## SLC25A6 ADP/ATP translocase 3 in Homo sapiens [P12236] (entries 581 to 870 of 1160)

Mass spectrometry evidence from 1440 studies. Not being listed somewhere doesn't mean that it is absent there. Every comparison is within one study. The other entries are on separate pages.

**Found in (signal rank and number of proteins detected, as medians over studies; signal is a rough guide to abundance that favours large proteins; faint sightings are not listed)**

- OE19 cells | #820 of 3200 (1 study)
- leukemic stem/progenitor cells | #1300 of 7800 (1 study)
- RPTEC/TERT1 cells | #750 of 2700 (1 study)
- mobilized peripheral blood CD34+ cells | #1300 of 8300 (1 study)
- uterosacral ligament | #430 of 870 (1 study)
- ECRF24 cells | #840 of 3300 (1 study)
- hTERT RPE-1 cells | #1200 of 7100 (3 studies, 99 to 3700)
- bone marrow stromal stem cells | #900 of 3700 (1 study)
- HFFF2 cells (Homo sapiens with Human betaherpesvirus 5) | #1200 of 6800 (1 study)
- epiretinal membrane | #500 of 1200 (1 study)
- differentiated neural progenitor cells | #1100 of 5900 (1 study)
- AsPC-1 cells | #940 of 4000 (3 studies, 83 to 1500)
- glomerulus | #650 of 1900 (3 studies, 410 to 1200)
- skin | #850 of 3200 (10 studies, middle half 190 to 1300)
- PL45 cells | #750 of 2500 (1 study)
- iPSC-derived myoblasts | #1100 of 5700 (1 study)
- KURAMOCHI cells | #1100 of 5100 (1 study)
- NCI-H2030 cells | #1100 of 5600 (2 studies, 38 to 2200)
- Caco-2 cells (Homo sapiens with Severe acute respiratory syndrome coronavirus 2) | #1100 of 5100 (4 studies, 620 to 1600)
- melanoma tumor | #790 of 2700 (1 study)
- iPSC-derived podocytes | #890 of 3400 (1 study)
- MO3.13 cells | #630 of 1700 (3 studies, 540 to 660)
- Ramos cells | #1100 of 5500 (4 studies, 60 to 1400)
- colon organoids | #890 of 3300 (3 studies, 530 to 1400)
- red blood cells | #360 of 550 (1 study)
- OKF6/TERT1 cells | #990 of 4100 (1 study)
- colon mucosa | #950 of 3700 (4 studies, 210 to 1800)
- iPSC-derived cortical neurons | #1200 of 5500 (2 studies, 640 to 1700)
- HEK293T cells (Homo sapiens with Human immunodeficiency virus 1) | #470 of 890 (1 study)
- bronchial epithelial cells (Homo sapiens with Severe acute respiratory syndrome coronavirus 2) | #1100 of 5400 (1 study)
- sonicate fluid | #820 of 2700 (1 study)
- ALL-SIL cells | #900 of 3300 (1 study)
- SF188 cells | #820 of 2800 (1 study)
- Ishikawa cells | #1200 of 5400 (2 studies, 54 to 2200)
- colon | #940 of 3500 (8 studies, middle half 640 to 1100)
- EA.hy926 cells | #1400 of 7900 (2 studies, 800 to 2000)
- liver | #1100 of 4800 (17 studies, middle half 230 to 1500)
- 293T cells (Homo sapiens with Severe acute respiratory syndrome coronavirus 2) | #1400 of 7600 (1 study)
- medial ganglionic eminence | #440 of 760 (1 study)
- UMRC-2 cells | #790 of 2400 (1 study)
- A549-hACE2 cells (Homo sapiens with Severe acute respiratory syndrome coronavirus 2) | #1300 of 6700 (1 study)
- pancreatic islets | #1100 of 4700 (3 studies, 710 to 1200)
- pericytes | #1300 of 6500 (1 study)
- peripheral blood mononuclear cells | #1200 of 5500 (4 studies, 530 to 1700)
- choroid plexus organoids | #1300 of 6300 (1 study)
- stem cell-derived cardiomyocyte aggregates | #1000 of 4000 (1 study)
- liver spheroids | #990 of 3700 (2 studies, 700 to 1300)
- 1321N1 cells | #1700 of 11000 (1 study)
- H441 cells | #1400 of 7600 (3 studies, 1300 to 2300)
- ACHN cells | #960 of 3400 (1 study)
- sperm | #1000 of 4000 (7 studies, 420 to 1800)
- A549-hACE2 cells | #1400 of 6700 (1 study)
- skeletal muscle | #760 of 2100 (13 studies, middle half 94 to 1100)
- BT-549 cells | #1300 of 5900 (4 studies, 220 to 2000)
- bile | #750 of 2000 (2 studies, 530 to 970)
- cartilage | #420 of 620 (1 study)
- bronchial epithelial cells (Homo sapiens with Severe acute respiratory syndrome-related coronavirus) | #1200 of 5400 (1 study)
- RERF-LC-KJ cells | #960 of 3300 (1 study)
- lung alveoli | #700 of 1700 (1 study)
- fibroblasts (Homo sapiens with Human betaherpesvirus 5) | #1400 of 6900 (1 study)
- HBLAK cells | #840 of 2400 (1 study)
- blood | #1000 of 3400 (1 study)
- VM-Cub-1 cells | #840 of 2400 (1 study)
- C-33 A cells | #630 of 1400 (1 study)
- HCCLM3 cells | #1300 of 5800 (1 study)
- 92-1 cells | #940 of 2900 (1 study)
- thoracic aorta | #1400 of 6800 (1 study)
- NB4 cells | #1200 of 4900 (2 studies, 100 to 2300)
- subplate | #500 of 830 (1 study)
- luminal progenitor cells | #1300 of 5800 (1 study)
- Calu-3 cells (Homo sapiens with Severe acute respiratory syndrome coronavirus 2) | #1500 of 7400 (3 studies, 620 to 2700)
- ReN-derived astrocytes | #850 of 2300 (1 study)
- lung | #1000 of 3400 (9 studies, middle half 380 to 1400)
- HaCaT cells | #1000 of 3200 (8 studies, middle half 250 to 1700)
- lateral ganglionic eminence | #500 of 770 (1 study)
- blood neutrophils | #1100 of 3900 (6 studies, 330 to 3000)
- RKO cells | #1300 of 5600 (8 studies, middle half 960 to 1700)
- spinal cord | #520 of 820 (1 study)
- sural nerve | #550 of 920 (1 study)
- internal thoracic artery endothelial cells | #990 of 3000 (1 study)
- UM-UC-3 cells | #1200 of 4100 (2 studies, 860 to 1500)
- P12-ICHIKAWA cells | #1000 of 3300 (1 study)
- THP-1 cells (Homo sapiens with Mycobacterium marinum) | #1000 of 3100 (1 study)
- SQ20B cells | #1000 of 3200 (1 study)
- NCI-H1650 cells | #1100 of 3300 (1 study)
- neurons | #1400 of 5800 (1 study)
- mitral valve | #1000 of 3000 (1 study)
- proximal colon | #730 of 1600 (1 study)
- MDA-MB-468 cells | #1400 of 5600 (5 studies, 360 to 2500)
- striatum | #540 of 840 (1 study)
- acute myeloid leukemia cells | #1200 of 4300 (1 study)
- NT2-D1 cells | #1300 of 4800 (1 study)
- bone marrow leukemic blasts | #870 of 2200 (1 study)
- urinary bladder | #1000 of 3100 (2 studies, 910 to 1200)
- double-positive cells | #1400 of 5800 (1 study)
- outer annulus fibrosus | #740 of 1500 (1 study)
- distal colon | #750 of 1600 (1 study)
- BxPC-3 cells | #700 of 1300 (2 studies, 120 to 1300)
- cerebellar white matter | #570 of 890 (1 study)
- QBI-293 cells | #1600 of 7000 (1 study)
- brainstem organoids | #1100 of 3000 (1 study)
- patient-derived tumoroids | #1600 of 6600 (1 study)
- intestine | #990 of 2600 (1 study)
- iPSC-derived midbrain progenitor cells | #1600 of 6700 (1 study)
- chorionic villi | #660 of 1100 (2 studies, 360 to 960)
- K029A cells | #1600 of 6300 (1 study)
- GSC456 glioblastoma stem cells | #1600 of 7000 (1 study)
- LP-1 cells | #1800 of 8100 (1 study)
- cortical organoids | #1400 of 4900 (4 studies, 600 to 2100)
- HPDE cells | #1000 of 2500 (1 study)
- WaGa cells (Homo sapiens with Merkel cell polyomavirus) | #1300 of 4200 (1 study)
- fibroblastic foci | #900 of 2000 (2 studies, 750 to 1000)
- breast cell lines | #980 of 2300 (1 study)
- cancer cell lines | #1700 of 6900 (2 studies, 94 to 3300)
- A549 cells (Homo sapiens with Simian adenovirus Y25 with Severe acute respiratory syndrome coronavirus 2) | #1600 of 6400 (1 study)
- Huh7 cells (Homo sapiens with Severe acute respiratory syndrome coronavirus 2) | #1600 of 5900 (2 studies, 510 to 2600)
- cultured adipocytes | #1600 of 6000 (1 study)
- ACH-3P cells | #1100 of 2600 (1 study)
- HK-2 cells (Homo sapiens with Severe acute respiratory syndrome coronavirus 2) | #1400 of 4300 (1 study)
- AC16 cells (Homo sapiens with Severe acute respiratory syndrome coronavirus 2) | #1400 of 4400 (1 study)
- stem cell-derived cerebral organoids | #1600 of 5600 (1 study)
- Tig120 fibroblasts | #1200 of 3500 (1 study)
- KGN cells | #1300 of 4100 (3 studies, 800 to 1800)
- pheochromocytoma cells | #1300 of 3600 (1 study)
- astrocytes (Homo sapiens with Severe acute respiratory syndrome coronavirus 2) | #1600 of 5600 (1 study)
- astrocytes (Homo sapiens with Human immunodeficiency virus 1 with Severe acute respiratory syndrome coronavirus 2) | #1600 of 5600 (1 study)
- CHP-212 cells | #930 of 1900 (1 study)
- HCT-15 cells | #1600 of 5900 (2 studies, 30 to 3200)
- renal proximal tubular epithelial cells (Homo sapiens with BK polyomavirus) | #1900 of 7500 (1 study)
- iPS cells | #1200 of 3400 (5 studies, 360 to 1700)
- LOUCY cells | #1300 of 3600 (1 study)
- NALM-6 cells | #1900 of 8100 (1 study)
- OPM-2 cells | #1900 of 8100 (1 study)
- renal proximal tubular epithelial cells | #1900 of 7500 (1 study)
- LS180 cells | #2300 of 11000 (1 study)
- HLE-B3 cells | #1500 of 4600 (1 study)
- MDA-MB-231-LM2 cells | #1700 of 5600 (1 study)
- platelets | #1300 of 3500 (5 studies, 180 to 2000)
- cortical plate | #1100 of 2600 (1 study)
- SW480 and SW620 cells | #1300 of 3700 (1 study)
- stratum corneum | #1300 of 3500 (1 study)
- iPSC-derived dopaminergic neurons | #2100 of 8800 (1 study)
- urothelial cells | #1900 of 7500 (1 study)
- esophagus | #1000 of 2100 (3 studies, 39 to 1200)
- RMG-1 cells | #1100 of 2500 (1 study)
- C-28/I2 cells | #1400 of 3800 (1 study)
- mature scar | #840 of 1400 (1 study)
- HFF cells infected with parasites (Toxoplasma gondii with Homo sapiens) | #1400 of 4000 (1 study)
- esophageal epithelium | #1100 of 2500 (1 study)
- urothelial cells (Homo sapiens with BK polyomavirus) | #2000 of 7500 (1 study)
- fibroblasts (Homo sapiens with human cytomegalovirus) | #1800 of 6600 (1 study)
- pericytes (Homo sapiens with Human immunodeficiency virus 1 with Severe acute respiratory syndrome coronavirus 2) | #1800 of 6500 (1 study)
- colon cancer cells | #1800 of 6100 (1 study)
- SCC61 cells | #1300 of 3300 (1 study)
- Caki-1 cells | #1100 of 2200 (3 studies, 170 to 1200)
- skeletal muscle fibers | #1000 of 2000 (6 studies, 650 to 1600)
- ascending colon | #1100 of 2300 (1 study)
- tubulointerstitium | #860 of 1300 (1 study)
- right atrium | #1700 of 5200 (2 studies, 720 to 2800)
- U-87 MG cells | #2100 of 7400 (3 studies, 2000 to 4000)
- HFFF2 cells | #2000 of 6700 (1 study)
- HFFF-TERT fibroblasts (Homo sapiens with Human betaherpesvirus 5) | #2100 of 7000 (2 studies, 2000 to 2100)
- adipocytes | #1500 of 3700 (2 studies, 760 to 2300)
- midbrain organoids | #1200 of 2500 (1 study)
- bronchoalveolar lavage fluid | #1700 of 4600 (1 study)
- semen | #1100 of 1800 (1 study)
- nasal mucosa | #1200 of 2400 (2 studies, 210 to 2200)
- pericytes (Homo sapiens with Severe acute respiratory syndrome coronavirus 2) | #2000 of 6500 (1 study)
- meibomian gland carcinoma cells | #1500 of 3800 (1 study)
- honeycomb cyst airway | #1500 of 3500 (1 study)
- bone marrow mesenchymal stem cells | #1900 of 5500 (2 studies, 660 to 3100)
- iris | #1300 of 2800 (1 study)
- telencephalic organoids | #2000 of 5900 (1 study)
- terminal ileum | #1000 of 1500 (1 study)
- lymph node | #1200 of 2000 (1 study)
- RT-112 cells | #1300 of 2600 (2 studies, 990 to 1700)
- exocrine pancreas parenchyma | #1300 of 2500 (1 study)
- cartilage chondrocytes | #1500 of 3100 (1 study)
- MD55A3 cells | #2400 of 7700 (1 study)
- epithelium overlying fibroblastic foci | #1400 of 2500 (1 study)
- vertebra bone marrow | #2100 of 5400 (1 study)
- 2-cell embryo | #2200 of 6100 (1 study)
- decidua | #1200 of 1900 (1 study)
- JSQ-3 cells | #1600 of 3300 (1 study)
- pancreatic cancer cell lines | #1700 of 3500 (1 study)
- myocardium | #2200 of 6000 (1 study)
- pelvis | #2100 of 5400 (1 study)
- germinal vesicle oocytes | #2200 of 6000 (1 study)
- oocytes | #1300 of 1900 (1 study)
- RD cells (Homo sapiens with Enterovirus A71) | #1500 of 2600 (1 study)
- cholangiocytes | #2500 of 7500 (1 study)
- OCI-Ly1 cells | #2600 of 7900 (1 study)
- HFFF-TERT fibroblasts (Homo sapiens with Vaccinia virus) | #2400 of 6900 (2 studies, 1600 to 3300)
- Flp-In 293 cells | #2600 of 7700 (1 study)
- HFFF-TERT fibroblasts | #2500 of 6900 (2 studies, 1500 to 3400)
- SW1710 cells | #1500 of 2500 (1 study)
- pancreatic stroma | #1300 of 2000 (1 study)
- ventricular zone | #1500 of 2600 (1 study)
- pleura | #2300 of 5500 (1 study)
- SeAx cells | #1800 of 3500 (1 study)
- SK-MEL-2 cells | #2500 of 6600 (1 study)
- HaCaT cells (Homo sapiens with Human alphaherpesvirus 1) | #2400 of 5800 (1 study)
- urothelial tumoroids | #2000 of 3800 (1 study)
- ERα-CALUX cells | #2200 of 4700 (1 study)
- 451Lu cells | #2000 of 4000 (1 study)
- testis | #2000 of 3900 (2 studies, 380 to 3700)
- neural stem cell spheroids | #1700 of 2600 (1 study)
- mammary xenograft tumor (Homo sapiens with Mus musculus) | #2900 of 8100 (1 study)
- A1847 cells | #2200 of 4400 (1 study)
- olfactory mucosa | #1900 of 3300 (1 study)
- iPSC-derived neuronal cells | #2900 of 7600 (1 study)
- lung microvascular endothelial cells | #2300 of 4600 (1 study)
- VL-17A cells | #2600 of 6100 (1 study)
- urothelial tumor cells | #2000 of 3700 (1 study)
- BeWo b30 cells | #2100 of 4000 (1 study)
- pelvis bone marrow | #2500 of 5500 (1 study)
- THP-1 macrophages (Homo sapiens with Vaccinia virus) | #2900 of 7200 (1 study)
- CD4+CCR6+ T cells | #2500 of 5000 (1 study)
- IMR-90 cells | #3100 of 7500 (1 study)
- 143B cells | #2400 of 4500 (1 study)
- soleus muscle | #2700 of 5800 (1 study)
- pancreatic neuroendocrine neoplasm | #3000 of 7000 (1 study)
- MCF7 and T47D cells | #3400 of 7400 (1 study)
- skull bone marrow | #2600 of 4300 (1 study)
- osteoblasts | #3400 of 7100 (1 study)
- HFFF-TERT fibroblasts (Homo sapiens with human cytomegalovirus) | #3100 of 5800 (1 study)
- skull | #2900 of 5100 (1 study)
- SNU-423 cells | #3300 of 6600 (1 study)
- vertebra | #3200 of 5700 (1 study)
- 1BR3-hTERT cells | #3700 of 7400 (1 study)
- osteosarcoma cells | #3800 of 7100 (1 study)
- iPSC-derived neural cells | #4200 of 8300 (1 study)
- fibroblasts (Homo sapiens with Murine respirovirus) | #4000 of 7300 (1 study)
- giant cell tumor of bone cells | #4100 of 7000 (1 study)
- cervical squamous cell carcinoma cells | #3900 of 6300 (1 study)
- tumor | #4000 of 6200 (1 study)
- Hep3B2.1-7 cells | #4100 of 6600 (1 study)
- SNU-C5 cells (Homo sapiens with Escherichia coli) | #4900 of 9100 (1 study)
- lymphoma cell lines | #4900 of 9100 (1 study)
- SNU-C5 cells | #4600 of 8000 (1 study)
- Huh7 cells (Homo sapiens with SARS coronavirus) | #4300 of 6500 (1 study)
- LM2 cells | #4700 of 7400 (1 study)

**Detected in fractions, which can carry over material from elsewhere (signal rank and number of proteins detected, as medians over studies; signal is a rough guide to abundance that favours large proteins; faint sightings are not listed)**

- induced pluripotent stem cells, mitochondria-enriched membranes | #2 of 3300 (1 study)
- K562 cells, SMA-resistant membranes | #2 of 710 (1 study)
- HL-60 cells, SMA-resistant membranes | #4 of 1400 (1 study)
- SK-N-AS cells, plasma membrane | #9 of 4400 (1 study)
- SH-SY5Y cells, mitochondria | #10 of 3000 (1 study)
- MDA-MB-231 cells, mitochondria | #9 of 2100 (1 study)
- SHEP21N cells, membranes | #12 of 3200 (1 study)
- PNT2 cells, membranes | #13 of 3000 (1 study)
- K562 cells, mitochondria insoluble fraction | #13 of 2700 (1 study)
- HEK293F cells, microsomes | #15 of 3500 (1 study)
- SK-BR-3 cells, membranes | #15 of 2500 (1 study)
- HAP1 cells, mitochondria | #16 of 2700 (1 study)
- SK-N-BE(2)-C cells, plasma membrane | #22 of 4900 (1 study)
- adipocytes, mitochondria | #15 of 2000 (1 study)
- NCCIT cells, membranes | #20 of 3400 (1 study)
- RS4;11 cells, cell surface | #18 of 2600 (1 study)
- Caco-2 cells, membranes | #18 of 2600 (1 study)
- T47D cells, mitochondria | #16 of 2100 (1 study)
- BEL-1 cells, cell surface | #17 of 2300 (1 study)
- MIA PaCa-2 cells, cell surface | #13 of 1300 (1 study)
- EBV B lymphoblastoid cells, cell surface | #20 of 2700 (1 study)
- Jurkat cells, SMA-resistant membranes | #15 of 1500 (1 study)
- MCF-12F cells, mitochondria | #18 of 2100 (1 study)
- NALM-6 cells, SMA-resistant membranes | #10 of 580 (1 study)
- kidney organoids, cellular fraction | #27 of 4100 (1 study)
- 16HBE14o- cells, microvesicles | #27 of 3800 (1 study)
- myeloma plasma cells, cell surface | #20 of 2000 (1 study)
- fibroblasts, mitochondria-enriched membranes | #25 of 3100 (1 study)
- glioblastoma cells, mitochondria-associated membranes | #41 of 7500 (1 study)
- SH-SY5Y cells, cell surface | #23 of 2300 (1 study)
- CD138+ myeloma plasma cells, cell surface | #11 of 510 (1 study)
- KG-1a cells, SMA-resistant membranes | #27 of 2700 (1 study)
- dermal fibroblasts, extracellular matrix | #22 of 1400 (1 study)
- MIA PaCa-2 cells, membranes | #29 of 2300 (1 study)
- K562 cells, mitochondria soluble fraction | #29 of 2200 (1 study)
- fibroblasts, mitochondria | #31 of 2300 (1 study)
- SH-SY5Y cells, plasma membrane | #44 of 4600 (1 study)
- liver, microsomes | #50 of 3800 (1 study)
- PANC-1 cells, cell surface | #32 of 1400 (1 study)
- cerebral cortex, synaptoneurosomes | #62 of 5400 (1 study)
- SH-SY5Y cells, extracellular neuromelanin-like granules | #37 of 1900 (1 study)
- cerebral cortex, microvessels | #71 of 6100 (1 study)
- rhabdomyosarcoma cells, membranes | #62 of 4500 (1 study)
- apoptotic bodies, extracellular vesicles | #45 of 2200 (1 study)
- HEK293 cells, polysome fractions 9-10 | #51 of 2900 (1 study)
- LAPC-4 cells, extracellular vesicles | #72 of 5600 (1 study)
- SUP-B15 cells, cell surface | #47 of 2300 (1 study)
- NGP cells, plasma membrane | #73 of 5500 (1 study)